VIT_04s0008g00760 PITH domain-containing protein in Vitis vinifera

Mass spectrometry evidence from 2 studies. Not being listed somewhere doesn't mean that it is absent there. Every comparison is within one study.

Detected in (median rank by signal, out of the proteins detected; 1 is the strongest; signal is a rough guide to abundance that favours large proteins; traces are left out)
leaf petiole; no. 1800 of 3900 (1 study)
leaf petiole (Vitis vinifera with Grapevine red blotch virus); no. 1900 of 4000 (1 study)

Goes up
veraison vs pre-veraison, in berry mesocarp of Niagara Rosada grapevine: 2.2× (n=3)
post-veraison vs pre-veraison, in berry mesocarp of Niagara Rosada grapevine: 2.5× (n=3)